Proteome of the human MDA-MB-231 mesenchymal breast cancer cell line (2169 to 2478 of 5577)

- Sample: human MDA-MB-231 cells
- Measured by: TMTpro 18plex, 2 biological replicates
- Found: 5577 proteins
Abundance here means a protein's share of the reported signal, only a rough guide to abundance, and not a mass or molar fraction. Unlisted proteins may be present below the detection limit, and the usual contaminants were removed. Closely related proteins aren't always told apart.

| rank | gene | description | amount (%) |
| --- | --- | --- | --- |
| 2169 | ELP2 | Elongator complex protein 2 | 0.013 |
| 2170 | STXBP3 | Syntaxin-binding protein 3 | 0.013 |
| 2171 | SMARCE1 | SWI/SNF-related matrix-associated actin-dependent regulator of chromatin subfamily E member 1 | 0.013 |
| 2172 | NFXL1 | NF-X1-type zinc finger protein NFXL1 | 0.013 |
| 2173 | ATP6V0D1 | V-type proton ATPase subunit d 1 | 0.013 |
| 2174 | ACSF3 | Malonate--CoA ligase ACSF3, mitochondrial | 0.013 |
| 2175 | RP2 | Protein XRP2 | 0.013 |
| 2176 | QDPR | Dihydropteridine reductase | 0.013 |
| 2177 | BPNT2 | Golgi-resident adenosine 3',5'-bisphosphate 3'-phosphatase | 0.013 |
| 2178 | RAP2B | Ras-related protein Rap-2b | 0.013 |
| 2179 | GRWD1 | Glutamate-rich WD repeat-containing protein 1 | 0.013 |
| 2180 | LARS2 | Leucine--tRNA ligase, mitochondrial | 0.013 |
| 2181 | ARL1 | ADP-ribosylation factor-like protein 1 | 0.013 |
| 2182 | WDR11 | WD repeat-containing protein 11 | 0.013 |
| 2183 | TRMT1 | tRNA (guanine(26)-N(2))-dimethyltransferase | 0.013 |
| 2184 | LARP7 | La-related protein 7 | 0.013 |
| 2185 | ZCCHC8 | Zinc finger CCHC domain-containing protein 8 | 0.013 |
| 2186 | ZCCHC3 | Zinc finger CCHC domain-containing protein 3 | 0.013 |
| 2187 | SLAIN2 | SLAIN motif-containing protein 2 | 0.013 |
| 2188 | SMPD4 | Sphingomyelin phosphodiesterase 4 | 0.013 |
| 2189 | SGPL1 | Sphingosine-1-phosphate lyase 1 | 0.013 |
| 2190 | U2AF1 | Splicing factor U2AF 35 kDa subunit | 0.013 |
| 2191 | POLR3A | DNA-directed RNA polymerase III subunit RPC1 | 0.013 |
| 2192 | PPFIA1 | Liprin-alpha-1 | 0.013 |
| 2193 | UBQLN4 | Ubiquilin-4 | 0.012 |
| 2194 | C11orf68 | UPF0696 protein C11orf68 | 0.012 |
| 2195 | MVD | Diphosphomevalonate decarboxylase | 0.012 |
| 2196 | LAMC1 | Laminin subunit gamma-1 | 0.012 |
| 2197 | FARS2 | Phenylalanine--tRNA ligase, mitochondrial | 0.012 |
| 2198 | TANC2 | Protein TANC2 | 0.012 |
| 2199 | STAU2 | Double-stranded RNA-binding protein Staufen homolog 2 | 0.012 |
| 2200 | MTMR6 | Phosphatidylinositol-3,5-bisphosphate 3-phosphatase MTMR6 | 0.012 |
| 2201 | SUZ12 | Polycomb protein SUZ12 | 0.012 |
| 2202 | ATP6AP1 | V-type proton ATPase subunit S1 | 0.012 |
| 2203 | SRFBP1 | Serum response factor-binding protein 1 | 0.012 |
| 2204 | TSN | Translin | 0.012 |
| 2205 | SUMF2 | Inactive C-alpha-formylglycine-generating enzyme 2 | 0.012 |
| 2206 | MAOA | Amine oxidase [flavin-containing] A | 0.012 |
| 2207 | PTGR1 | Prostaglandin reductase 1 | 0.012 |
| 2208 | EXOSC9 | Exosome complex component RRP45 | 0.012 |
| 2209 | MMUT | Methylmalonyl-CoA mutase, mitochondrial | 0.012 |
| 2210 | UBE4B | Ubiquitin conjugation factor E4 B | 0.012 |
| 2211 | RAVER1 | Ribonucleoprotein PTB-binding 1 | 0.012 |
| 2212 | ARMC10 | Armadillo repeat-containing protein 10 | 0.012 |
| 2213 | LRRC57 | Leucine-rich repeat-containing protein 57 | 0.012 |
| 2214 | CDYL | Chromodomain Y-like protein | 0.012 |
| 2215 | RAP1B | Ras-related protein Rap-1b | 0.012 |
| 2216 | CENPQ | Centromere protein Q | 0.012 |
| 2217 | VPS13D | Intermembrane lipid transfer protein VPS13D | 0.012 |
| 2218 | PRDX4 | Peroxiredoxin-4 | 0.012 |
| 2219 | NME7 | Nucleoside diphosphate kinase homolog 7 | 0.012 |
| 2220 | ARMC9 | LisH domain-containing protein ARMC9 | 0.012 |
| 2221 | RIPOR1 | Rho family-interacting cell polarization regulator 1 | 0.012 |
| 2222 | PPP2R5D | Serine/threonine-protein phosphatase 2A 56 kDa regulatory subunit delta isoform | 0.012 |
| 2223 | SAMD9 | Sterile alpha motif domain-containing protein 9 | 0.012 |
| 2224 | HMBS | Porphobilinogen deaminase | 0.012 |
| 2225 | IMPDH1 | Inosine-5'-monophosphate dehydrogenase 1 | 0.012 |
| 2226 | TACC3 | Transforming acidic coiled-coil-containing protein 3 | 0.012 |
| 2227 | PXDN | Peroxidasin homolog | 0.012 |
| 2228 | PTMA | Prothymosin alpha | 0.012 |
| 2229 | RBM12B | RNA-binding protein 12B | 0.012 |
| 2230 | DBR1 | Lariat debranching enzyme | 0.012 |
| 2231 | ACSL5 | Long-chain-fatty-acid--CoA ligase 5 | 0.012 |
| 2232 | SAMD4A | Protein Smaug homolog 1 | 0.012 |
| 2233 | IKBIP | Inhibitor of nuclear factor kappa-B kinase-interacting protein | 0.012 |
| 2234 | LAD1 | Ladinin-1 | 0.012 |
| 2235 | WDR5 | WD repeat-containing protein 5 | 0.012 |
| 2236 | C2CD2 | C2 domain-containing protein 2 | 0.012 |
| 2237 | MRPL37 | Large ribosomal subunit protein mL37 | 0.012 |
| 2238 | ERLIN1 | Erlin-1 | 0.012 |
| 2239 | COX4I1 | Cytochrome c oxidase subunit 4 isoform 1, mitochondrial | 0.012 |
| 2240 | SCARB1 | Scavenger receptor class B member 1 | 0.012 |
| 2241 | NUB1 | NEDD8 ultimate buster 1 | 0.012 |
| 2242 | REXO2 | Oligoribonuclease, mitochondrial | 0.012 |
| 2243 | PPP2R5E | Serine/threonine-protein phosphatase 2A 56 kDa regulatory subunit epsilon isoform | 0.012 |
| 2244 | STX5 | Syntaxin-5 | 0.012 |
| 2245 | PDHX | Pyruvate dehydrogenase protein X component, mitochondrial | 0.012 |
| 2246 | DAGLB | Diacylglycerol lipase-beta | 0.012 |
| 2247 | CPVL | Probable serine carboxypeptidase CPVL | 0.012 |
| 2248 | ELF2 | ETS-related transcription factor Elf-2 | 0.012 |
| 2249 | YRDC | Threonylcarbamoyl-AMP synthase | 0.012 |
| 2250 | DIS3L2 | DIS3-like exonuclease 2 | 0.012 |
| 2251 | MVK | Mevalonate kinase | 0.012 |
| 2252 | LSG1 | Large subunit GTPase 1 homolog | 0.012 |
| 2253 | NSUN5 | 28S rRNA (cytosine-C(5))-methyltransferase | 0.012 |
| 2254 | TRIP10 | Cdc42-interacting protein 4 | 0.012 |
| 2255 | TTC27 | Tetratricopeptide repeat protein 27 | 0.012 |
| 2256 | MT-ND2 | NADH-ubiquinone oxidoreductase chain 2 | 0.012 |
| 2257 | FBXO22 | F-box only protein 22 | 0.012 |
| 2258 | SPATS2L | SPATS2-like protein | 0.012 |
| 2259 | COPS8 | COP9 signalosome complex subunit 8 | 0.012 |
| 2260 | RPL37A | Large ribosomal subunit protein eL43 | 0.012 |
| 2261 | HINT1 | Adenosine 5'-monophosphoramidase HINT1 | 0.012 |
| 2262 | BAG3 | BAG family molecular chaperone regulator 3 | 0.012 |
| 2263 | ZC3H13 | Zinc finger CCCH domain-containing protein 13 | 0.012 |
| 2264 | RAD23A | UV excision repair protein RAD23 homolog A | 0.012 |
| 2265 | GBP1 | Guanylate-binding protein 1 | 0.012 |
| 2266 | LACTB2 | Endoribonuclease LACTB2 | 0.012 |
| 2267 | NACA | Nascent polypeptide-associated complex subunit alpha | 0.012 |
| 2268 | TMEM87A | Transmembrane protein 87A | 0.012 |
| 2269 | ARPC1B | Actin-related protein 2/3 complex subunit 1B | 0.012 |
| 2270 | STIM1 | Stromal interaction molecule 1 | 0.012 |
| 2271 | ERLIN2 | Erlin-2 | 0.012 |
| 2272 | HMOX2 | Heme oxygenase 2 | 0.012 |
| 2273 | GSR | Glutathione reductase, mitochondrial | 0.012 |
| 2274 | NDUFS2 | NADH dehydrogenase [ubiquinone] iron-sulfur protein 2, mitochondrial | 0.012 |
| 2275 | ISG15 | Ubiquitin-like protein ISG15 | 0.012 |
| 2276 | NMRAL1 | NmrA-like family domain-containing protein 1 | 0.012 |
| 2277 | MVB12A | Multivesicular body subunit 12A | 0.012 |
| 2278 | RTCA | RNA 3'-terminal phosphate cyclase | 0.012 |
| 2279 | MRPL4 | Large ribosomal subunit protein uL4m | 0.012 |
| 2280 | BOD1L1 | Biorientation of chromosomes in cell division protein 1-like 1 | 0.012 |
| 2281 | GSTZ1 | Maleylacetoacetate isomerase | 0.012 |
| 2282 | UBQLN1 | Ubiquilin-1 | 0.012 |
| 2283 | ITSN2 | Intersectin-2 | 0.012 |
| 2284 | NSA2 | Ribosome biogenesis protein NSA2 homolog | 0.012 |
| 2285 | RPS15 | Small ribosomal subunit protein uS19 | 0.012 |
| 2286 | PRXL2A | Peroxiredoxin-like 2A | 0.012 |
| 2287 | SCFD2 | Sec1 family domain-containing protein 2 | 0.012 |
| 2288 | GRIPAP1 | GRIP1-associated protein 1 | 0.012 |
| 2289 | ATG7 | Ubiquitin-like modifier-activating enzyme ATG7 | 0.012 |
| 2290 | RPS20 | Small ribosomal subunit protein uS10 | 0.012 |
| 2291 | SDSL | Serine dehydratase-like | 0.012 |
| 2292 | AFAP1 | Actin filament-associated protein 1 | 0.012 |
| 2293 | CHEK1 | Serine/threonine-protein kinase Chk1 | 0.012 |
| 2294 | MRPS5 | Small ribosomal subunit protein uS5m | 0.012 |
| 2295 | ERAL1 | GTPase Era, mitochondrial | 0.012 |
| 2296 | FAH | Fumarylacetoacetase | 0.012 |
| 2297 | TRIO | Triple functional domain protein | 0.012 |
| 2298 | GLG1 | Golgi apparatus protein 1 | 0.012 |
| 2299 | LYN | Tyrosine-protein kinase Lyn | 0.012 |
| 2300 | NUDT15 | Nucleotide triphosphate diphosphatase NUDT15 | 0.012 |
| 2301 | SCCPDH | Saccharopine dehydrogenase-like oxidoreductase | 0.012 |
| 2302 | CSRP1 | Cysteine and glycine-rich protein 1 | 0.012 |
| 2303 | DHX38 | Pre-mRNA-splicing factor ATP-dependent RNA helicase PRP16 | 0.012 |
| 2304 | MOCS3 | Adenylyltransferase and sulfurtransferase MOCS3 | 0.012 |
| 2305 | RER1 | Protein RER1 | 0.012 |
| 2306 | MUL1 | Mitochondrial ubiquitin ligase activator of NFKB 1 | 0.012 |
| 2307 | RPS27A | Ubiquitin-ribosomal protein eS31 fusion protein | 0.012 |
| 2308 | SUGP1 | SURP and G-patch domain-containing protein 1 | 0.012 |
| 2309 | VPS41 | Vacuolar protein sorting-associated protein 41 homolog | 0.012 |
| 2310 | ACOT1 | Acyl-coenzyme A thioesterase 1 | 0.012 |
| 2311 | VPS33B | Vacuolar protein sorting-associated protein 33B | 0.012 |
| 2312 | STAG1 | Cohesin subunit SA-1 | 0.012 |
| 2313 | DDX51 | ATP-dependent RNA helicase DDX51 | 0.012 |
| 2314 | PTRH2 | Peptidyl-tRNA hydrolase 2, mitochondrial | 0.012 |
| 2315 | EIF6 | Eukaryotic translation initiation factor 6 | 0.012 |
| 2316 | SSH3 | Protein phosphatase Slingshot homolog 3 | 0.012 |
| 2317 | LCP1 | Plastin-2 | 0.012 |
| 2318 | SMNDC1 | Survival of motor neuron-related-splicing factor 30 | 0.012 |
| 2319 | EHHADH | Peroxisomal bifunctional enzyme | 0.012 |
| 2320 | ABCC3 | ATP-binding cassette sub-family C member 3 | 0.012 |
| 2321 | EIF1 | Eukaryotic translation initiation factor 1 | 0.012 |
| 2322 | YWHAG | 14-3-3 protein gamma | 0.012 |
| 2323 | GPATCH4 | G patch domain-containing protein 4 | 0.012 |
| 2324 | FNDC3B | Fibronectin type III domain-containing protein 3B | 0.012 |
| 2325 | VPS45 | Vacuolar protein sorting-associated protein 45 | 0.012 |
| 2326 | INPP4B | Inositol polyphosphate 4-phosphatase type II | 0.012 |
| 2327 | BROX | BRO1 domain-containing protein BROX | 0.012 |
| 2328 | UEVLD | Ubiquitin-conjugating enzyme E2 variant 3 | 0.012 |
| 2329 | SNTB2 | Beta-2-syntrophin | 0.012 |
| 2330 | POLR1F | DNA-directed RNA polymerase I subunit RPA43 | 0.012 |
| 2331 | WDR44 | WD repeat-containing protein 44 | 0.012 |
| 2332 | PRPS2 | Ribose-phosphate pyrophosphokinase 2 | 0.012 |
| 2333 | RARS2 | Probable arginine--tRNA ligase, mitochondrial | 0.012 |
| 2334 | GAR1 | H/ACA ribonucleoprotein complex subunit 1 | 0.012 |
| 2335 | UBA5 | Ubiquitin-like modifier-activating enzyme 5 | 0.012 |
| 2336 | SEC13 | Protein SEC13 homolog | 0.012 |
| 2337 | ZYX | Zyxin | 0.012 |
| 2338 | CHID1 | Chitinase domain-containing protein 1 | 0.012 |
| 2339 | LRR1 | Leucine-rich repeat protein 1 | 0.012 |
| 2340 | H2AZ2 | Histone H2A.V | 0.012 |
| 2341 | PPIL1 | Peptidyl-prolyl cis-trans isomerase-like 1 | 0.012 |
| 2342 | RXRA | Retinoic acid receptor RXR-alpha | 0.012 |
| 2343 | PUDP | Pseudouridine-5'-phosphatase | 0.012 |
| 2344 | SEH1L | Nucleoporin SEH1 | 0.012 |
| 2345 | DUSP12 | Dual specificity protein phosphatase 12 | 0.012 |
| 2346 | GALE | UDP-glucose 4-epimerase | 0.012 |
| 2347 | INTS4 | Integrator complex subunit 4 | 0.012 |
| 2348 | S100A6 | Protein S100-A6 | 0.012 |
| 2349 | STAMBP | STAM-binding protein | 0.012 |
| 2350 | PCYT1A | Choline-phosphate cytidylyltransferase A | 0.012 |
| 2351 | SEC24B | Protein transport protein Sec24B | 0.012 |
| 2352 | DNAJC15 | DnaJ homolog subfamily C member 15 | 0.012 |
| 2353 | CDKAL1 | Threonylcarbamoyladenosine tRNA methylthiotransferase | 0.012 |
| 2354 | MRPL2 | Large ribosomal subunit protein uL2m | 0.012 |
| 2355 | GOLPH3 | Golgi phosphoprotein 3 | 0.012 |
| 2356 | HSF1 | Heat shock factor protein 1 | 0.012 |
| 2357 | ARL5B | ADP-ribosylation factor-like protein 5B | 0.012 |
| 2358 | IDI1 | Isopentenyl-diphosphate Delta-isomerase 1 | 0.012 |
| 2359 | AK1 | Adenylate kinase isoenzyme 1 | 0.012 |
| 2360 | PARD3 | Partitioning defective 3 homolog | 0.012 |
| 2361 | DDX55 | ATP-dependent RNA helicase DDX55 | 0.012 |
| 2362 | ANK3 | Ankyrin-3 | 0.012 |
| 2363 | TASOR | Protein TASOR | 0.012 |
| 2364 | RABGGTB | Geranylgeranyl transferase type-2 subunit beta | 0.012 |
| 2365 | GID8 | Glucose-induced degradation protein 8 homolog | 0.012 |
| 2366 | DCP1A | mRNA-decapping enzyme 1A | 0.012 |
| 2367 | NT5C3A | Cytosolic 5'-nucleotidase 3A | 0.012 |
| 2368 | ATP6V1H | V-type proton ATPase subunit H | 0.012 |
| 2369 | AFTPH | Aftiphilin | 0.012 |
| 2370 | CERT1 | Ceramide transfer protein | 0.012 |
| 2371 | ZMYND8 | MYND-type zinc finger-containing chromatin reader ZMYND8 | 0.012 |
| 2372 | ALDH16A1 | Aldehyde dehydrogenase family 16 member A1 | 0.012 |
| 2373 | NUP85 | Nuclear pore complex protein Nup85 | 0.012 |
| 2374 | NSFL1C | NSFL1 cofactor p47 | 0.012 |
| 2375 | MRPL3 | Large ribosomal subunit protein uL3m | 0.012 |
| 2376 | VRK2 | Serine/threonine-protein kinase VRK2 | 0.011 |
| 2377 | TTF2 | Transcription termination factor 2 | 0.011 |
| 2378 | GNPNAT1 | Glucosamine 6-phosphate N-acetyltransferase | 0.011 |
| 2379 | RAB2A | Ras-related protein Rab-2A | 0.011 |
| 2380 | KIF20B | Kinesin-like protein KIF20B | 0.011 |
| 2381 | TIAL1 | Nucleolysin TIAR | 0.011 |
| 2382 | THEM6 | Protein THEM6 | 0.011 |
| 2383 | ACTL6A | Actin-like protein 6A | 0.011 |
| 2384 | AMPD2 | AMP deaminase 2 | 0.011 |
| 2385 | CAMSAP1 | Calmodulin-regulated spectrin-associated protein 1 | 0.011 |
| 2386 | TMEM214 | Transmembrane protein 214 | 0.011 |
| 2387 | BDH1 | D-beta-hydroxybutyrate dehydrogenase, mitochondrial | 0.011 |
| 2388 | ATP5MG | ATP synthase F(0) complex subunit g, mitochondrial | 0.011 |
| 2389 | SNRNP40 | U5 small nuclear ribonucleoprotein 40 kDa protein | 0.011 |
| 2390 | SRP19 | Signal recognition particle 19 kDa protein | 0.011 |
| 2391 | GPAT3 | Glycerol-3-phosphate acyltransferase 3 | 0.011 |
| 2392 | PPP1R10 | Serine/threonine-protein phosphatase 1 regulatory subunit 10 | 0.011 |
| 2393 | MORC3 | MORC family CW-type zinc finger protein 3 | 0.011 |
| 2394 | PAFAH1B2 | Platelet-activating factor acetylhydrolase IB subunit alpha2 | 0.011 |
| 2395 | MSH3 | DNA mismatch repair protein Msh3 | 0.011 |
| 2396 | RELCH | RAB11-binding protein RELCH | 0.011 |
| 2397 | TXNDC9 | Thioredoxin domain-containing protein 9 | 0.011 |
| 2398 | RBBP5 | Retinoblastoma-binding protein 5 | 0.011 |
| 2399 | MED28 | Mediator of RNA polymerase II transcription subunit 28 | 0.011 |
| 2400 | SNRPA | U1 small nuclear ribonucleoprotein A | 0.011 |
| 2401 | ALDH1L2 | Mitochondrial 10-formyltetrahydrofolate dehydrogenase | 0.011 |
| 2402 | DDT | D-dopachrome decarboxylase | 0.011 |
| 2403 | SMARCA4 | SWI/SNF-related matrix-associated actin-dependent regulator of chromatin subfamily A member 4 | 0.011 |
| 2404 | GPKOW | G-patch domain and KOW motifs-containing protein | 0.011 |
| 2405 | PIP5K1A | Phosphatidylinositol 4-phosphate 5-kinase type-1 alpha | 0.011 |
| 2406 | CHD1L | Chromodomain-helicase-DNA-binding protein 1-like | 0.011 |
| 2407 | STX7 | Syntaxin-7 | 0.011 |
| 2408 | RALGAPB | Ral GTPase-activating protein subunit beta | 0.011 |
| 2409 | RAB35 | Ras-related protein Rab-35 | 0.011 |
| 2410 | SLC25A1 | Tricarboxylate transport protein, mitochondrial | 0.011 |
| 2411 | CHMP3 | Charged multivesicular body protein 3 | 0.011 |
| 2412 | WASHC4 | WASH complex subunit 4 | 0.011 |
| 2413 | NOP9 | Nucleolar protein 9 | 0.011 |
| 2414 | CCDC124 | Coiled-coil domain-containing protein 124 | 0.011 |
| 2415 | PLXNB2 | Plexin-B2 | 0.011 |
| 2416 | SPCS3 | Signal peptidase complex subunit 3 | 0.011 |
| 2417 | HEXIM1 | Protein HEXIM1 | 0.011 |
| 2418 | NUP62 | Nuclear pore glycoprotein p62 | 0.011 |
| 2419 | FARP1 | FERM, ARHGEF and pleckstrin domain-containing protein 1 | 0.011 |
| 2420 | WDR82 | WD repeat-containing protein 82 | 0.011 |
| 2421 | HMGN2 | Non-histone chromosomal protein HMG-17 | 0.011 |
| 2422 | TOX4 | TOX high mobility group box family member 4 | 0.011 |
| 2423 | DNAJC3 | DnaJ homolog subfamily C member 3 | 0.011 |
| 2424 | YBX3 | Y-box-binding protein 3 | 0.011 |
| 2425 | GPRC5A | Retinoic acid-induced protein 3 | 0.011 |
| 2426 | FIBP | Acidic fibroblast growth factor intracellular-binding protein | 0.011 |
| 2427 | ARHGAP10 | Rho GTPase-activating protein 10 | 0.011 |
| 2428 | DYNC2H1 | Cytoplasmic dynein 2 heavy chain 1 | 0.011 |
| 2429 | ELOB | Elongin-B | 0.011 |
| 2430 | WDR45B | WD repeat domain phosphoinositide-interacting protein 3 | 0.011 |
| 2431 | QRSL1 | Glutamyl-tRNA(Gln) amidotransferase subunit A, mitochondrial | 0.011 |
| 2432 | DENR | Density-regulated protein | 0.011 |
| 2433 | S100A13 | Protein S100-A13 | 0.011 |
| 2434 | CANT1 | Soluble calcium-activated nucleotidase 1 | 0.011 |
| 2435 | PMS2 | Mismatch repair endonuclease PMS2 | 0.011 |
| 2436 | POLR2G | DNA-directed RNA polymerase II subunit RPB7 | 0.011 |
| 2437 | SLC16A7 | Monocarboxylate transporter 2 | 0.011 |
| 2438 | VPS33A | Vacuolar protein sorting-associated protein 33A | 0.011 |
| 2439 | VPS16 | Vacuolar protein sorting-associated protein 16 homolog | 0.011 |
| 2440 | MRPS23 | Small ribosomal subunit protein mS23 | 0.011 |
| 2441 | KHDRBS1 | KH domain-containing, RNA-binding, signal transduction-associated protein 1 | 0.011 |
| 2442 | HIBADH | 3-hydroxyisobutyrate dehydrogenase, mitochondrial | 0.011 |
| 2443 | IKBKB | Inhibitor of nuclear factor kappa-B kinase subunit beta | 0.011 |
| 2444 | ECD | Protein ecdysoneless homolog | 0.011 |
| 2445 | PHF5A | PHD finger-like domain-containing protein 5A | 0.011 |
| 2446 | G3BP2 | Ras GTPase-activating protein-binding protein 2 | 0.011 |
| 2447 | MPI | Mannose-6-phosphate isomerase | 0.011 |
| 2448 | MRPL44 | Large ribosomal subunit protein mL44 | 0.011 |
| 2449 | ZNF644 | Zinc finger protein 644 | 0.011 |
| 2450 | NUCB2 | Nucleobindin-2 | 0.011 |
| 2451 | AK3 | GTP:AMP phosphotransferase AK3, mitochondrial | 0.011 |
| 2452 | PRORP | Mitochondrial ribonuclease P catalytic subunit | 0.011 |
| 2453 | RAD54B | DNA repair and recombination protein RAD54B | 0.011 |
| 2454 | NTMT1 | N-terminal Xaa-Pro-Lys N-methyltransferase 1 | 0.011 |
| 2455 | YWHAH | 14-3-3 protein eta | 0.011 |
| 2456 | HEXA | Beta-hexosaminidase subunit alpha | 0.011 |
| 2457 | ACOX3 | Peroxisomal acyl-coenzyme A oxidase 3 | 0.011 |
| 2458 | PPP1CC | Serine/threonine-protein phosphatase PP1-gamma catalytic subunit | 0.011 |
| 2459 | ZNF185 | Zinc finger protein 185 | 0.011 |
| 2460 | CCDC50 | Coiled-coil domain-containing protein 50 | 0.011 |
| 2461 | MAGT1 | Dolichyl-diphosphooligosaccharide--protein glycosyltransferase subunit MAGT1 | 0.011 |
| 2462 | GHITM | Growth hormone-inducible transmembrane protein | 0.011 |
| 2463 | DLG1 | Disks large homolog 1 | 0.011 |
| 2464 | VPS11 | Vacuolar protein sorting-associated protein 11 homolog | 0.011 |
| 2465 | DOCK9 | Dedicator of cytokinesis protein 9 | 0.011 |
| 2466 | DIABLO | Diablo IAP-binding mitochondrial protein | 0.011 |
| 2467 | MCAT | Malonyl-CoA-acyl carrier protein transacylase, mitochondrial | 0.011 |
| 2468 | KRI1 | Protein KRI1 homolog | 0.011 |
| 2469 | DNAJA4 | DnaJ homolog subfamily A member 4 | 0.011 |
| 2470 | EIF2D | Eukaryotic translation initiation factor 2D | 0.011 |
| 2471 | MYADM | Myeloid-associated differentiation marker | 0.011 |
| 2472 | PEPD | Xaa-Pro dipeptidase | 0.011 |
| 2473 | UBXN1 | UBX domain-containing protein 1 | 0.011 |
| 2474 | WIZ | Protein Wiz | 0.011 |
| 2475 | FUBP3 | Far upstream element-binding protein 3 | 0.011 |
| 2476 | OSTC | Oligosaccharyltransferase complex subunit OSTC | 0.011 |
| 2477 | NAPRT | Nicotinate phosphoribosyltransferase | 0.011 |
| 2478 | FAM114A2 | Protein FAM114A2 | 0.011 |